# Equus caballus U1 small nuclear ribonucleoprotein 70 kDa (SNRNP70)

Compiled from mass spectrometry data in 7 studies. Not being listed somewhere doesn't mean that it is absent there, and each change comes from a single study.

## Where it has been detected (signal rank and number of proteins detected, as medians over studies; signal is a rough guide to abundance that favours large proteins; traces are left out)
  superficial digital flexor tendon; no. 690 of 4600 (1 study)
  articular cartilage; no. 560 of 3000 (1 study)
  common digital extensor tendon; no. 810 of 3800 (1 study)
  deep digital flexor tendon; no. 930 of 3900 (1 study)
  endometrium; no. 1100 of 2000 (1 study)
  myofibroblasts; no. 1700 of 3200 (1 study)
  left atrium; no. 1700 of 3100 (3 studies, 1400 to 2800)
  right atrium; no. 2000 of 3900 (2 studies, 1500 to 2600)
  left ventricle; no. 2100 of 3600 (2 studies, 1400 to 2700)
  right ventricle; no. 2700 of 4600 (1 study)